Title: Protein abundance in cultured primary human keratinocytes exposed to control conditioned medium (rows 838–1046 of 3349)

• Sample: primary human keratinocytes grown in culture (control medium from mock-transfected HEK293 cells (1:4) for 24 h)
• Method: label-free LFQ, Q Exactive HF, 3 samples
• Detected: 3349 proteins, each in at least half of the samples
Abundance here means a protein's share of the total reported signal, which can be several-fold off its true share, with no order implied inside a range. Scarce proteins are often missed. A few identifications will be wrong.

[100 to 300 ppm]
gene,protein_name
ACO1,Cytoplasmic aconitate hydratase
ACOT13,Acyl-coenzyme A thioesterase 13
ACOT9,"Acyl-coenzyme A thioesterase 9, mitochondrial"
ACTN2,Alpha-actinin-2
AIMP2,Aminoacyl tRNA synthase complex-interacting multifunctional protein 2
AK3,"GTP:AMP phosphotransferase AK3, mitochondrial"
AKR1A1,Aldo-keto reductase family 1 member A1
ALDH18A1,Delta-1-pyrroline-5-carboxylate synthase
ALDH9A1,4-trimethylaminobutyraldehyde dehydrogenase
ANP32B,Acidic leucine-rich nuclear phosphoprotein 32 family member B
APEH,Acylamino-acid-releasing enzyme
ARF5,ADP-ribosylation factor 5
ARHGAP1,Rho GTPase-activating protein 1
ARL6IP5,PRA1 family protein 3
ARPC5L,Actin-related protein 2/3 complex subunit 5-like protein
ATP6V1B2,"V-type proton ATPase subunit B, brain isoform"
AUP1,Lipid droplet-regulating VLDL assembly factor AUP1
B4DLN1,"cDNA FLJ60124, highly similar to Mitochondrial dicarboxylate carrier"
BAG3,BAG family molecular chaperone regulator 3
BCCIP,BRCA2 and CDKN1A-interacting protein
BOLA2,BolA-like protein 2
CARHSP1,Calcium-regulated heat-stable protein 1
CCDC47,PAT complex subunit CCDC47
CHCHD3,MICOS complex subunit MIC19
CHMP4B,Charged multivesicular body protein 4b
CNDP2,Cytosolic non-specific dipeptidase
COPA,Coatomer subunit alpha
COPE,Coatomer subunit epsilon
COX6B1,Cytochrome c oxidase subunit 6B1
COX6C,Cytochrome c oxidase subunit 6C
CSNK2B,Casein kinase II subunit beta
CTNNB1,Catenin beta-1
CYC1,"Cytochrome c1, heme protein, mitochondrial"
CYFIP1,Cytoplasmic FMR1-interacting protein 1
DEK,Protein DEK
DFFA,DNA fragmentation factor subunit alpha
DIABLO,Diablo IAP-binding mitochondrial protein
DNAH5,Dynein axonemal heavy chain 5
DNAJA1,DnaJ homolog subfamily A member 1
DNAJA2,DnaJ homolog subfamily A member 2
DNAJB1,DnaJ homolog subfamily B member 1
DNM1L,Dynamin-1-like protein
DPY30,Protein dpy-30 homolog
ECI1,"Enoyl-CoA delta isomerase 1, mitochondrial"
EHD2,EH domain-containing protein 2
EIF3D,Eukaryotic translation initiation factor 3 subunit D
EIF3J,Eukaryotic translation initiation factor 3 subunit J
EIF4A3,Eukaryotic initiation factor 4A-III
EIF4EBP1,Eukaryotic translation initiation factor 4E-binding protein 1
EIF5,Eukaryotic translation initiation factor 5
ENSA,Alpha-endosulfine
ERH,Enhancer of rudimentary homolog
ETF1,Eukaryotic peptide chain release factor subunit 1
FAF2,FAS-associated factor 2
FARSB,Phenylalanine--tRNA ligase beta subunit
FDFT1,Squalene synthase
FKBP2,Peptidyl-prolyl cis-trans isomerase FKBP2
FKBP8,Peptidyl-prolyl cis-trans isomerase FKBP8
FLII,Protein flightless-1 homolog
GDI1,Rab GDP dissociation inhibitor alpha
GFUS,GDP-L-fucose synthase
GLOD4,Glyoxalase domain-containing protein 4
GLS,"Glutaminase kidney isoform, mitochondrial"
GMPS,GMP synthase [glutamine-hydrolyzing]
GNG5,Guanine nucleotide-binding protein G(I)/G(S)/G(O) subunit gamma-5
GNPDA1,Glucosamine-6-phosphate deaminase 1
GPX1,Glutathione peroxidase 1
GRHPR,Glyoxylate reductase/hydroxypyruvate reductase
GRPEL1,"GrpE protein homolog 1, mitochondrial"
GSS,Glutathione synthetase
HADH,"Hydroxyacyl-coenzyme A dehydrogenase, mitochondrial"
HARS1,"Histidine--tRNA ligase, cytoplasmic"
HIGD1A,"HIG1 domain family member 1A, mitochondrial"
HK2,Hexokinase-2
HM13,Signal peptide peptidase
HMGN1,Non-histone chromosomal protein HMG-14
HMGN2,Non-histone chromosomal protein HMG-17
HNRNPDL,Heterogeneous nuclear ribonucleoprotein D-like
HNRNPH2,Heterogeneous nuclear ribonucleoprotein H2
HPRT1,Hypoxanthine-guanine phosphoribosyltransferase
HUWE1,E3 ubiquitin-protein ligase HUWE1
HYPK,Huntingtin-interacting protein K
IDH3A,"Isocitrate dehydrogenase [NAD] subunit alpha, mitochondrial"
IDI1,Isopentenyl-diphosphate Delta-isomerase 1
ILF2,Interleukin enhancer-binding factor 2
IRF6,Interferon regulatory factor 6
ITGA5,Integrin alpha-5
ITPA,Inosine triphosphate pyrophosphatase
JPT2,Jupiter microtubule associated homolog 2
KHSRP,Far upstream element-binding protein 2
KIF21A,Kinesin-like protein KIF21A
KIF5B,Kinesin-1 heavy chain
KPNA4,Importin subunit alpha-3
KPNA6,Importin subunit alpha-7
LAD1,Ladinin-1
LETM1,Mitochondrial proton/calcium exchanger protein
LMAN2,Vesicular integral-membrane protein VIP36
LMNB1,Lamin-B1
LMNB2,Lamin-B2
LONP1,"Lon protease homolog, mitochondrial"
LRRFIP1,Leucine-rich repeat flightless-interacting protein 1
LYPLA2,Acyl-protein thioesterase 2
MACF1,"Microtubule-actin cross-linking factor 1, isoforms 1/2/3/4/5"
MACROH2A1,Core histone macro-H2A.1
MAPK1,Mitogen-activated protein kinase 1
MARCKS,Myristoylated alanine-rich C-kinase substrate
MAT2A,S-adenosylmethionine synthase isoform type-2
MATR3,Matrin-3
MCTS1/MCTS2,Malignant T-cell-amplified sequence 1
METAP1,Methionine aminopeptidase 1
MGST1,Microsomal glutathione S-transferase 1
MT-ATP6,ATP synthase F(0) complex subunit a
NCSTN,Nicastrin
NDUFA13,NADH dehydrogenase [ubiquinone] 1 alpha subcomplex subunit 13
NDUFB11,"NADH dehydrogenase [ubiquinone] 1 beta subcomplex subunit 11, mitochondrial"
NDUFB6,NADH dehydrogenase [ubiquinone] 1 beta subcomplex subunit 6
NPC1,NPC intracellular cholesterol transporter 1
NPEPPS,Puromycin-sensitive aminopeptidase
NQO1,NAD(P)H dehydrogenase [quinone] 1
NSFL1C,NSFL1 cofactor p47
NUP93,Nuclear pore complex protein Nup93
NXN,Nucleoredoxin
OGA,Protein O-GlcNAcase
OGDH,2-oxoglutarate dehydrogenase complex component E1
OSBPL1A,Oxysterol-binding protein-related protein 1
OXCT1,"Succinyl-CoA:3-ketoacid coenzyme A transferase 1, mitochondrial"
PAK2,Serine/threonine-protein kinase PAK 2
PALLD,Palladin
PCK2,"Phosphoenolpyruvate carboxykinase [GTP], mitochondrial"
PDAP1,28 kDa heat- and acid-stable phosphoprotein
PDCL3,Phosducin-like protein 3
PDHA1,"Pyruvate dehydrogenase E1 component subunit alpha, somatic form, mitochondrial"
PFDN2,Prefoldin subunit 2
PFKL,"ATP-dependent 6-phosphofructokinase, liver type"
PFKM,"ATP-dependent 6-phosphofructokinase, muscle type"
PGM3,Phosphoacetylglucosamine mutase
PLGRKT,Plasminogen receptor (KT)
PPIF,"Peptidyl-prolyl cis-trans isomerase F, mitochondrial"
PPP1R14B,Protein phosphatase 1 regulatory subunit 14B
PPP1R2B/PPP1R2,Protein phosphatase inhibitor 2 family member B
PPP2CA,Serine/threonine-protein phosphatase 2A catalytic subunit alpha isoform
PPP2R2A,Serine/threonine-protein phosphatase 2A 55 kDa regulatory subunit B alpha isoform
PPP3CA,Protein phosphatase 3 catalytic subunit alpha
PRKDC,DNA-dependent protein kinase catalytic subunit
PSMD10,26S proteasome non-ATPase regulatory subunit 10
PSME3,Proteasome activator complex subunit 3
PTRH2,"Peptidyl-tRNA hydrolase 2, mitochondrial"
RBBP4,Histone-binding protein RBBP4
RBM8A,RNA-binding protein 8A
RCC2,Protein RCC2
RDH11,Retinol dehydrogenase 11
RDX,Radixin
RNPEP,Aminopeptidase B
RPL19,Large ribosomal subunit protein eL19
RPL8,Large ribosomal subunit protein uL2
RTN3,Reticulon-3
SARNP,SAP domain-containing ribonucleoprotein
SARS1,"Serine--tRNA ligase, cytoplasmic"
SBDS,Ribosome maturation protein SBDS
SCO1,"Protein SCO1 homolog, mitochondrial"
SEC11A/SEC11B,Signal peptidase complex catalytic subunit SEC11A
SEC13,Protein SEC13 homolog
SEC14L2,SEC14-like protein 2
SEC22B,Vesicle-trafficking protein SEC22b
SEPTIN11,Septin-11
SEPTIN9,Septin-9
SERPINB6,Serpin B6
SERPINE1,Plasminogen activator inhibitor 1
SF1,Splicing factor 1
SF3B1,Splicing factor 3B subunit 1
SF3B2,Splicing factor 3B subunit 2
SF3B3,Splicing factor 3B subunit 3
SFXN1,Sideroflexin-1
SLC1A5,Neutral amino acid transporter B(0)
SLC25A11,Mitochondrial 2-oxoglutarate/malate carrier protein
SNCA,Alpha-synuclein
SOD2,"Superoxide dismutase [Mn], mitochondrial"
SPCS3,Signal peptidase complex subunit 3
SPTBN1,"Spectrin beta chain, non-erythrocytic 1"
SRP9,Signal recognition particle 9 kDa protein
SRPRB,Signal recognition particle receptor subunit beta
SRSF1,Serine/arginine-rich splicing factor 1
STT3A,Dolichyl-diphosphooligosaccharide--protein glycosyltransferase subunit STT3A
SUGT1,Protein SGT1 homolog
SUMO1/SUMO1P1,Small ubiquitin-related modifier 1
SYAP1,Synapse-associated protein 1
TAX1BP3,Tax1-binding protein 3
TCERG1,Transcription elongation regulator 1
TIMM9,Mitochondrial import inner membrane translocase subunit Tim9
TM9SF2,Transmembrane 9 superfamily member 2
TMEM14C,Transmembrane protein 14C
TMX1,Thioredoxin-related transmembrane protein 1
TOMM5,Mitochondrial import receptor subunit TOM5 homolog
TRAP1,"Heat shock protein 75 kDa, mitochondrial"
TUBB3,Tubulin beta-3 chain
TWF1,Twinfilin-1
U2AF1,Splicing factor U2AF 35 kDa subunit
U2SURP,U2 snRNP-associated SURP motif-containing protein
UCHL3,Ubiquitin carboxyl-terminal hydrolase isozyme L3
UGGT1,UDP-glucose:glycoprotein glucosyltransferase 1
UQCRFS1/UQCRFS1P1,"Cytochrome b-c1 complex subunit Rieske, mitochondrial"
USO1,General vesicular transport factor p115
VARS1,Valine--tRNA ligase
VPS26A,Vacuolar protein sorting-associated protein 26A
VPS4B,Vacuolar protein sorting-associated protein 4B
XPO1,Exportin-1
YAP1,Transcriptional coactivator YAP1
ZMPSTE24,CAAX prenyl protease 1 homolog
ZNF185,Zinc finger protein 185